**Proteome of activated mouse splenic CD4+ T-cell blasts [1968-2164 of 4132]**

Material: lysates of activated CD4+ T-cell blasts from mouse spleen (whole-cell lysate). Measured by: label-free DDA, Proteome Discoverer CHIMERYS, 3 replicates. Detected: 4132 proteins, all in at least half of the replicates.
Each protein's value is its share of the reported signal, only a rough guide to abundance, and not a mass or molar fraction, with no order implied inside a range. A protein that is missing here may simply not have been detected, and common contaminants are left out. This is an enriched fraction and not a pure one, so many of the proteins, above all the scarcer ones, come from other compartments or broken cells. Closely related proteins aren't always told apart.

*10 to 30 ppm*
- Aak1 [Q3UHJ0]  known location: cell membrane and membrane
- Abcc1 [O35379]  known location: cell membrane and basolateral cell membrane
- Acot2 [Q9QYR9]  known location: mitochondrion
- Agk [Q9ESW4]  known location: mitochondrion
- Akt1 [P31750]  known location: cytoplasm and nucleus
- Aldh16a1 [Q571I9]
- Aldh1b1 [Q9CZS1]  known location: mitochondrion
- Ankrd17 [Q99NH0]  known location: cytoplasm and nucleus
- Ap1s1 [P61967]  known location: Golgi and cytoplasmic vesicle membrane
- Ap3b1 [Q9Z1T1]  known location: cytoplasmic vesicle and clathrin-coated vesicle membrane
- Araf [P04627]
- Arfip1 [G5E8V9]  known location: Golgi
- Arih1 [Q9Z1K5]  known location: cytoplasm and nucleus
- Armc10 [Q9D0L7]  known location: endoplasmic reticulum and mitochondrion
- Asrgl1 [Q8C0M9]  known location: cytoplasm
- Atp11b [Q6DFW5]  known location: recycling endosome membrane and early endosome
- Atp6v1e1 [P50518]  known location: apical cell membrane and cytoplasmic vesicle
- B4galnt1 [Q09200]  known location: Golgi
- Bcat1 [P24288]  known location: cytoplasm
- Bud23 [Q9CY21]  known location: nucleus and nucleoplasm
- C2cd5 [Q7TPS5]  known location: cytoplasmic vesicle membrane and cytoplasm
- Cbx1 [P83917]  known location: nucleus
- Cd3g [P11942]  known location: membrane
- Cd40lg [P27548]  known location: cell membrane and cell surface
- Cdipt [Q8VDP6]  known location: endoplasmic reticulum and cell membrane
- Cdk4 [P30285]  known location: cytoplasm and nucleus
- Celf1 [P28659]  known location: nucleus and cytoplasm
- Cfap20 [Q8BTU1]  known location: nucleus and cytoplasm
- Chaf1b [Q9D0N7]  known location: nucleus and cytoplasm
- Chrac1 [Q9JKP8]  known location: nucleus
- Cirbp [P60824]  known location: nucleus and nucleoplasm
- Cisd1 [Q91WS0]  known location: mitochondrion
- Cisd2 [Q9CQB5]  known location: endoplasmic reticulum and mitochondrion
- Clasp1 [Q80TV8]  known location: cytoplasm and cytoskeleton
- Clns1a [Q61189]  known location: cytoplasm and cytosol
- Cnot3 [Q8K0V4]  known location: nucleus and cytoplasm
- Cnot9 [Q9JKY0]  known location: nucleus and cytoplasm
- Cops3 [O88543]  known location: cytoplasm and nucleus
- Cstf1 [Q99LC2]  known location: nucleus
- Cwf19l1 [Q8CI33]
- Dad1 [P61804]  known location: endoplasmic reticulum
- Dbi [P31786]  known location: endoplasmic reticulum and Golgi
- Dcun1d1 [Q9QZ73]  known location: nucleus and cytoplasm
- Ddx50 [Q99MJ9]  known location: nucleus and nucleolus
- Dennd4c [A6H8H2]  known location: cytoplasmic vesicle membrane and cell membrane
- Dhx30 [Q99PU8]  known location: cytoplasm and mitochondrion
- Dnaaf5 [B9EJR8]  known location: cytoplasm and cytoplasmic granule
- Dnttip2 [Q8R2M2]  known location: nucleus and nucleolus
- Dok2 [O70469]
- Emc3 [Q99KI3]  known location: endoplasmic reticulum
- Eps15 [P42567]  known location: cytoplasm and cell membrane
- Erbin [Q80TH2]  known location: cell junction and hemidesmosome
- Ergic1 [Q9DC16]  known location: endoplasmic reticulum and Golgi
- Exoc6 [Q8R313]  known location: cytoplasm and perinuclear region
- Exoc8 [Q6PGF7]  known location: cytoplasm and perinuclear region
- Exosc1 [Q9DAA6]  known location: nucleus and nucleolus
- Exosc6 [Q8BTW3]  known location: cytoplasm and nucleus
- Ezh2 [Q61188]  known location: nucleus and chromosome
- Faah [O08914]  known location: endoplasmic reticulum and Golgi
- Fcsk [Q7TMC8]
- Frg1 [P97376]  known location: nucleus and cajal body
- Frs2 [Q8C180]  known location: membrane
- Gatad2a [Q8CHY6]  known location: nucleus and chromosome
- Gimap1 [P70224]  known location: endoplasmic reticulum and Golgi
- Gimap8 [Q75N62]  known location: endoplasmic reticulum and Golgi
- Git2 [Q9JLQ2]
- Gmip [Q6PGG2]
- Gpd1l [Q3ULJ0]  known location: cytoplasm
- Gpsm3 [Q3U1Z5]  known location: cytoplasm
- Gstt2 [Q61133]  known location: cytoplasm and cytosol
- Hdgfl2 [Q3UMU9]  known location: cytoplasm and nucleus
- Hmgb3 [O54879]  known location: nucleus and chromosome
- Icam2 [P35330]  known location: membrane and cell projection
- Ik [Q9Z1M8]  known location: nucleus and nucleoplasm
- Il2rg [P34902]  known location: cell membrane and cell surface
- Ilkap [Q8R0F6]  known location: cytoplasm
- Ints1 [Q6P4S8]  known location: nucleus
- Isg20 [Q9JL16]  known location: nucleus and nucleolus
- Kif20a [P97329]  known location: Golgi and cytoplasm
- Kntc1 [Q8C3Y4]  known location: cytoplasm and nucleus
- Lactb2 [Q99KR3]  known location: mitochondrion
- Larp4b [Q6A0A2]  known location: cytoplasm and cytosol
- Lars2 [Q8VDC0]  known location: mitochondrion
- Lrrc40 [Q9CRC8]
- Lsm2 [O35900]  known location: nucleus
- Lsm4 [Q9QXA5]  known location: nucleus
- Mad1l1 [Q9WTX8]  known location: nucleus and chromosome
- Malt1 [Q2TBA3]  known location: cytoplasm and perinuclear region
- Man2b1 [O09159]  known location: lysosome
- Map4k1 [P70218]
- Mapkapk2 [P49138]  known location: cytoplasm and nucleus
- Mark2 [Q05512]  known location: cell membrane and lateral cell membrane
- Mpp1 [P70290]  known location: cell membrane and cell projection
- Mre11 [Q61216]  known location: nucleus and chromosome
- Mrpl21 [Q9D1N9]  known location: mitochondrion
- Mrps11 [Q9DCA2]  known location: mitochondrion
- Mrps34 [Q9JIK9]  known location: mitochondrion
- Nae1 [Q8VBW6]  known location: cell membrane
- Ncbp2 [Q9CQ49]  known location: nucleus and cytoplasm
- Nek7 [Q9ES74]  known location: nucleus and cytoplasm
- Nfyc [P70353]  known location: nucleus
- Nif3l1 [Q9EQ80]  known location: cytoplasm and nucleus
- Nin [Q61043]  known location: cytoplasm and cytoskeleton
- Nol9 [Q3TZX8]  known location: nucleus and nucleolus
- Nop9 [Q8BMC4]
- Nt5dc1 [Q8C5P5]
- Nubp1 [Q9R060]  known location: cytoplasm and nucleus
- Nudcd1 [Q6PIP5]  known location: cytoplasm and nucleus
- Nup62 [Q63850]  known location: nucleus and nuclear pore complex
- Oas3 [Q8VI93]  known location: cytoplasm and nucleus
- Osgep [Q8BWU5]  known location: cytoplasm and nucleus
- P01851 T-cell receptor beta-2 chain C region  known location: membrane
- P2rx7 [Q9Z1M0]  known location: cell membrane
- P4ha2 [Q60716]  known location: endoplasmic reticulum
- Paox [Q8C0L6]  known location: peroxisome and cytoplasm
- Papss1 [Q60967]
- Pcgf6 [Q99NA9]  known location: nucleus
- Pcmt1 [P23506]  known location: cytoplasm and cytosol
- Pdk1 [Q8BFP9]  known location: mitochondrion
- Pgam5 [Q8BX10]  known location: mitochondrion
- Pgm3 [Q9CYR6]
- Phip [Q8VDD9]  known location: nucleus
- Pitpnm1 [O35954]  known location: cytoplasm and Golgi
- Plk1 [Q07832]  known location: nucleus and chromosome
- Plscr1 [Q9JJ00]  known location: cell membrane and nucleus
- Pmvk [Q9D1G2]  known location: cytoplasm and cytosol
- Pnpt1 [Q8K1R3]  known location: cytoplasm and mitochondrion
- Poldip2 [Q91VA6]  known location: mitochondrion and nucleus
- Polr2g [P62488]  known location: nucleus
- Ppan [Q91YU8]  known location: nucleus and nucleolus
- Ppil4 [Q9CXG3]  known location: nucleus
- Ppp1r12a [Q9DBR7]  known location: cytoplasm and cytoskeleton
- Ppwd1 [Q8CEC6]  known location: nucleus
- Prkar2a [P12367]  known location: cytoplasm and cell membrane
- Prorsd1 [Q9D820]
- Prpsap1 [Q9D0M1]
- Prrc2a [Q7TSC1]  known location: cytoplasm and nucleus
- Psmf1 [Q8BHL8]  known location: cytoplasm and endoplasmic reticulum
- QNG1 [G3X8U3]
- Rab6a [P35279]  known location: Golgi and cytoplasmic vesicle
- Rbbp5 [Q8BX09]  known location: nucleus
- Rbm10 [Q99KG3]  known location: nucleus
- Rbm22 [Q8BHS3]  known location: nucleus and cytoplasm
- Recql [Q9Z129]  known location: nucleus
- Ripk1 [Q60855]  known location: cytoplasm and cell membrane
- Rnf114 [Q9ET26]  known location: cytoplasm and nucleus
- Rnf2 [Q9CQJ4]  known location: nucleus and cytoplasm
- Rras [P10833]  known location: cell membrane
- Rrp1 [P56183]  known location: nucleus and nucleolus
- Rwdd1 [Q9CQK7]
- S100a10 [P08207]
- Scarb2 [O35114]  known location: lysosome
- Sh2d1a [O88890]  known location: cytoplasm
- Sirt1 [Q923E4]  known location: nucleus and pml body
- Sirt7 [Q8BKJ9]  known location: nucleus and nucleolus
- Slc16a3 [P57787]  known location: cell membrane and basolateral cell membrane
- Slc38a1 [Q8K2P7]  known location: cell membrane
- Sltm [Q8CH25]  known location: nucleus
- Smad3 [Q8BUN5]  known location: cytoplasm and nucleus
- Snap29 [Q9ERB0]  known location: cytoplasm and Golgi
- Sptlc2 [P97363]  known location: endoplasmic reticulum
- Srrm1 [Q52KI8]  known location: nucleus
- Ssbp1 [Q9CYR0]  known location: mitochondrion
- Stat3 [P42227]  known location: cytoplasm and nucleus
- Stim1 [P70302]  known location: cell membrane and endoplasmic reticulum
- Surf6 [P70279]  known location: nucleus and nucleoplasm
- Tars2 [Q3UQ84]  known location: mitochondrion
- Tcof1 [O08784]  known location: nucleus and nucleolus
- Terf2 [O35144]  known location: nucleus and chromosome
- Tex10 [Q3URQ0]  known location: nucleus and nucleolus
- Thap11 [Q9JJD0]  known location: nucleus and cytoplasm
- Tmem30a [Q8VEK0]  known location: membrane and cell membrane
- Tmem33 [Q9CR67]  known location: endoplasmic reticulum and melanosome
- Tmx1 [Q8VBT0]  known location: endoplasmic reticulum and mitochondrion
- Tnfsf11 [O35235]  known location: cell membrane and cytoplasm
- Toe1 [Q9D2E2]  known location: nucleus and nucleolus
- Tomm70 [Q9CZW5]  known location: mitochondrion
- Trip4 [Q9QXN3]  known location: nucleus and cytoplasm
- Ttc39b [Q8BYY4]
- Txndc9 [Q9CQ79]  known location: cytoplasm and nucleus
- Ubl4a [P21126]  known location: cytoplasm and cytosol
- Ubqln1 [Q8R317]  known location: nucleus and cytoplasm
- Ubxn1 [Q922Y1]  known location: cytoplasm
- Ucp2 [P70406]  known location: mitochondrion
- Unc119 [Q9Z2R6]  known location: cytoplasm and cytoskeleton
- Usp10 [P52479]  known location: cytoplasm and nucleus
- Usp19 [Q3UJD6]  known location: endoplasmic reticulum
- Utp11 [Q9CZJ1]  known location: nucleus and nucleolus
- Vamp7 [P70280]  known location: cytoplasmic vesicle and secretory vesicle membrane
- Vps28 [Q9D1C8]  known location: cell membrane and late endosome membrane
- Vps37b [Q8R0J7]  known location: late endosome membrane
- Wasf2 [Q8BH43]  known location: cytoplasm and cytoskeleton
- Wbp11 [Q923D5]  known location: nucleus and cytoplasm
- Wdr26 [Q8C6G8]  known location: cytoplasm and nucleus
- Yy1 [Q00899]  known location: nucleus and cytoplasm
- Zc3h15 [Q3TIV5]  known location: cytoplasm and nucleus
- Znrd2 [P56873]  known location: cytoplasm